Title: Protein content of pig monocyte-derived macrophages infected with pseudorabies virus

Pig monocyte-derived macrophages were infected with a pseudorabies virus (suid alphaherpesvirus 1, strain Kaplan) mutant that expresses GFP in place of glycoprotein G. Alphaherpesviruses carry a virion host shutoff nuclease that degrades host mRNAs. The cells were moved to heavy lysine and arginine medium at infection and lysed whole at 16 hours.

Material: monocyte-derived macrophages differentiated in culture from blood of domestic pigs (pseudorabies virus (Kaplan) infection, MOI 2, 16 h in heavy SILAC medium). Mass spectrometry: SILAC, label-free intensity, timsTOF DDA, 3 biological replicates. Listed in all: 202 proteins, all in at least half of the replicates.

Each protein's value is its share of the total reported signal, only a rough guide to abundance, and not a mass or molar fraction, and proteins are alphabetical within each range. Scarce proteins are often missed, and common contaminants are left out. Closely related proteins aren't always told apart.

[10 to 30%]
ACTB (Actin, cytoplasmic 1); VIM (Vimentin).

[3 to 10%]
CFL1 (Cofilin-1); GAPDH (Glyceraldehyde-3-phosphate dehydrogenase); PPIA (Peptidyl-prolyl cis-trans isomerase A); TUBA1B (Tubulin alpha-1B chain).

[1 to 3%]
ARG1 (Arginase-1); ATP5F1A (ATP synthase F(1) complex subunit alpha, mitochondrial); CALR (Calreticulin); CTSB (Cathepsin B); GPI (Glucose-6-phosphate isomerase); IFI30 (Gamma-interferon-inducible-lysosomal thiol reductase); LDHA (L-lactate dehydrogenase A chain); LDHB (L-lactate dehydrogenase B chain); TALDO1 (Transaldolase); TMSB10 (Thymosin beta-10); TMSB4 (Thymosin beta-4); TUBB (Tubulin beta chain).

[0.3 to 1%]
ALDH2 (Aldehyde dehydrogenase, mitochondrial); B2M (Beta-2-microglobulin); CAB98181.1 from Suid herpesvirus 1 strain Kaplan; CAB98182.1 from Suid herpesvirus 1 strain Kaplan; CAD19511.1 from Suid herpesvirus 1 strain Kaplan; CAD24799.1 (tegument protein) from Suid herpesvirus 1 strain Kaplan; CAE46084.1 from Suid herpesvirus 1 strain Kaplan; CSTB (Cystatin-B); CTSH (Pro-cathepsin H); DBI (Acyl-CoA-binding protein); DDX39B (Spliceosome RNA helicase DDX39B).
EEF1B (Elongation factor 1-beta); GLRX (Glutaredoxin-1); MDH1 (Malate dehydrogenase, cytoplasmic); MIF (Macrophage migration inhibitory factor); NME2 (Nucleoside diphosphate kinase B); NPC2 (NPC intracellular cholesterol transporter 2); OSTF1 (Osteoclast-stimulating factor 1); P36702 (DNA polymerase processivity factor) from Suid herpesvirus 1; PRDX6 (Peroxiredoxin-6); Q83417 (Capsid scaffolding protein) from Suid herpesvirus 1; RACK1 (Small ribosomal subunit protein RACK1).
RPL21 (Large ribosomal subunit protein eL21); RPL22 (Large ribosomal subunit protein eL22); RPL23 (Large ribosomal subunit protein uL14); RPL27 (Large ribosomal subunit protein eL27); RPL3 (Large ribosomal subunit protein uL3); RPL35 (Large ribosomal subunit protein uL29); RPL6 (Large ribosomal subunit protein eL6); RPLP0 (Large ribosomal subunit protein uL10); RPS12 (Small ribosomal subunit protein eS12); RPS18 (Small ribosomal subunit protein uS13); RPSA (Small ribosomal subunit protein uS2).
SRSF2 (Serine/arginine-rich splicing factor 2); STAT1 (Signal transducer and activator of transcription 1); VDAC2 (Non-selective voltage-gated ion channel VDAC2).

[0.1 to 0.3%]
ACADM (Medium-chain specific acyl-CoA dehydrogenase, mitochondrial); ACTR1A (Alpha-centractin); ALDH9A1 (4-trimethylaminobutyraldehyde dehydrogenase); ARF6 (ADP-ribosylation factor 6); ATP2A2 (Sarcoplasmic/endoplasmic reticulum calcium ATPase 2); ATP5ME (ATP synthase F(0) complex subunit e, mitochondrial); ATP5MF (ATP synthase F(0) complex subunit f, mitochondrial); AZU1 (Azurocidin); B263R_Arm; CAC67412.1 from Suid herpesvirus 1 strain Kaplan; CAD19510.1; CAD24800.1 (tegument protein) from Suid herpesvirus 1 strain Kaplan; CAE46336.1; CAE46338.1 from Suid herpesvirus 1 strain Kaplan; CAE46339.1 from Suid herpesvirus 1 strain Kaplan.
CAPZA2 (F-actin-capping protein subunit alpha-2); COPS4 (COP9 signalosome complex subunit 4); CS (Citrate synthase, mitochondrial); DAD1 (Dolichyl-diphosphooligosaccharide--protein glycosyltransferase subunit DAD1); DCTN2 (Dynactin subunit 2); DUT (Deoxyuridine 5'-triphosphate nucleotidohydrolase) from Suid herpesvirus 1; EIF2S1 (Eukaryotic translation initiation factor 2 subunit 1); EIF4A3 (Eukaryotic initiation factor 4A-III); ESD (S-formylglutathione hydrolase); ETFB (Electron transfer flavoprotein subunit beta); FABP3 (Fatty acid-binding protein, heart); FCER1G (High affinity immunoglobulin epsilon receptor subunit gamma); FH (Fumarate hydratase, mitochondrial); gN (Envelope glycoprotein N) from Suid herpesvirus 1; GSTO1 (Glutathione S-transferase omega-1).
HADH (Hydroxyacyl-coenzyme A dehydrogenase, mitochondrial); HADHA (Trifunctional enzyme subunit alpha, mitochondrial); HEBP1 (Heme-binding protein 1); HPRT1 (Hypoxanthine-guanine phosphoribosyltransferase); HSPA1B (Heat shock 70 kDa protein 1B); IE (Major viral transcription factor ICP4 homolog) from Suid herpesvirus 1; LAP3 (Cytosol aminopeptidase); MGST1 (Microsomal glutathione S-transferase 1); MT-ATP8 (ATP synthase F(0) complex subunit 8); OXCT1 (Succinyl-CoA:3-ketoacid coenzyme A transferase 1, mitochondrial); PPP2CA (Serine/threonine-protein phosphatase 2A catalytic subunit alpha isoform); PSMC5 (26S proteasome regulatory subunit 8); RAP2A (Ras-related protein Rap-2a); RIR1 (Ribonucleoside-diphosphate reductase large subunit) from Suid herpesvirus 1; RIR2 (Ribonucleoside-diphosphate reductase small subunit) from Suid herpesvirus 1.
RPL29 (Large ribosomal subunit protein eL29); RPL31 (Large ribosomal subunit protein eL31); RPL32 (Large ribosomal subunit protein eL32); RPL34 (Large ribosomal subunit protein eL34); RPS15 (Small ribosomal subunit protein uS19); RPS17 (Small ribosomal subunit protein eS17); RPS28 (Small ribosomal subunit protein eS28); RSP40 (Transcriptional regulator ICP22 homolog) from Suid herpesvirus 1; S100A11 (Protein S100-A11); SAR1A (Small COPII coat GTPase SAR1A); SDHA (Succinate dehydrogenase [ubiquinone] flavoprotein subunit, mitochondrial); SRSF1 (Serine/arginine-rich splicing factor 1); SUMO2 (Small ubiquitin-related modifier 2); TPM4 (Tropomyosin alpha-4 chain); VCL (Vinculin).
VDAC1 (Non-selective voltage-gated ion channel VDAC1).

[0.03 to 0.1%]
ABCF1 (ATP-binding cassette sub-family F member 1); ACADL (Long-chain specific acyl-CoA dehydrogenase, mitochondrial); ACP1 (Low molecular weight phosphotyrosine protein phosphatase); ATP1B1 (Sodium/potassium-transporting ATPase subunit beta-1); ATP2A3 (Sarcoplasmic/endoplasmic reticulum calcium ATPase 3); CAB72452.1; CAB72453.1 from Suid herpesvirus 1 strain Kaplan; CAC67413.1 from Suid herpesvirus 1 strain Kaplan; CMLKR1 (Chemerin-like receptor 1); CMPK1 (UMP-CMP kinase); CNPY3 (Protein canopy homolog 3); COX5B (Cytochrome c oxidase subunit 5B, mitochondrial); CYB5A (Cytochrome b5); CYCS (Cytochrome c); DCPS (m7GpppX diphosphatase); DCTN1 (Dynactin subunit 1); DHDH (Trans-1,2-dihydrobenzene-1,2-diol dehydrogenase); DHRS4 (Dehydrogenase/reductase SDR family member 4); DPM1 (Dolichol-phosphate mannosyltransferase subunit 1); FBP1 (Fructose-1,6-bisphosphatase 1); FLOT1 (Flotillin-1); GATM (Glycine amidinotransferase, mitochondrial); gH (Envelope glycoprotein H) from Suid herpesvirus 1; GNAQ (Guanine nucleotide-binding protein G(q) subunit alpha); GOT1 (Aspartate aminotransferase, cytoplasmic); GPX4 (Phospholipid hydroperoxide glutathione peroxidase); GUCY2C (Guanylyl cyclase C).
GUSB (Beta-glucuronidase); LAMTOR5 (Ragulator complex protein LAMTOR5); MT-ND5 (NADH-ubiquinone oxidoreductase chain 5); NAMPT (Nicotinamide phosphoribosyltransferase); OPTN (Optineurin); PGRMC1 (Membrane-associated progesterone receptor component 1); PPP1CB (Serine/threonine-protein phosphatase PP1-beta catalytic subunit); PPP2R2A (Serine/threonine-protein phosphatase 2A 55 kDa regulatory subunit B alpha isoform); PREP (Prolyl endopeptidase); PSMB7 (Proteasome subunit beta type-7); RAB5A (Ras-related protein Rab-5A); RNF114 (E3 ubiquitin-protein ligase RNF114); SAR1B (Small COPII coat GTPase SAR1B); SDHC (Succinate dehydrogenase cytochrome b560 subunit, mitochondrial); SELENOF (Selenoprotein F); SFXN1 (Sideroflexin-1); STAT2 (Signal transducer and activator of transcription 2); STMN1 (Stathmin); TFAM (Transcription factor A, mitochondrial); UL2 (Uracil-DNA glycosylase) from Suid herpesvirus 1.

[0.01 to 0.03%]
ACTR10 (Actin-related protein 10); ADAM10 (Disintegrin and metalloproteinase domain-containing protein 10); ARAF (Serine/threonine-protein kinase A-Raf); ARL6IP5 (PRA1 family protein 3); ATP5IF1 (ATPase inhibitor, mitochondrial); CAE46085.1 from Suid herpesvirus 1 strain Kaplan; CD40 (Tumor necrosis factor receptor superfamily member 5); CLEC5A (C-type lectin domain family 5 member A); COASY (Bifunctional coenzyme A synthase); CSNK2B (Casein kinase II subunit beta); DCTN4 (Dynactin subunit 4); DPP4 (Dipeptidyl peptidase 4); FABP4 (Fatty acid-binding protein, adipocyte); H3-3A (Histone H3.3); IKBKG (NF-kappa-B essential modulator); KMO (Kynurenine 3-monooxygenase); MT-ATP6 (ATP synthase F(0) complex subunit a); MT-CO1 (Cytochrome c oxidase subunit 1); MT-ND2 (NADH-ubiquinone oxidoreductase chain 2); MTX2 (Metaxin-2); NRAS (GTPase NRas).
NTAN1 (Protein N-terminal asparagine amidohydrolase); PCCB (Propionyl-CoA carboxylase beta chain, mitochondrial); PK (Serine/threonine-protein kinase) from Suid herpesvirus 1; Q28987 (Cystatin-A8); RABGGTA (Geranylgeranyl transferase type-2 subunit alpha); RAE1 (mRNA export factor); SAT2 (Thialysine N-epsilon-acetyltransferase); SCAMP1 (Secretory carrier-associated membrane protein 1).

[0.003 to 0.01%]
BID (BH3-interacting domain death agonist); GGTA1 (N-acetyllactosaminide alpha-1,3-galactosyltransferase); NEK6 (Serine/threonine-protein kinase Nek6); NRM (Nurim); PHGDH (D-3-phosphoglycerate dehydrogenase); SELENOS (Selenoprotein S); TES (Testin); TFIP11 (Tuftelin-interacting protein 11); TOP2A (DNA topoisomerase 2-alpha).

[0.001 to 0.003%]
DHX16 (Pre-mRNA-splicing factor ATP-dependent RNA helicase DHX16); FYN (Tyrosine-protein kinase Fyn).

Herpesvirus proteins such as the DNA polymerase processivity factor, the capsid scaffolding protein and a tegument protein appear from about rank 20, below the leading host cytoskeletal and glycolytic proteins. Several viral entries are identified only by database codes and carry no descriptive name. Values are shares of total protein intensity, not amounts.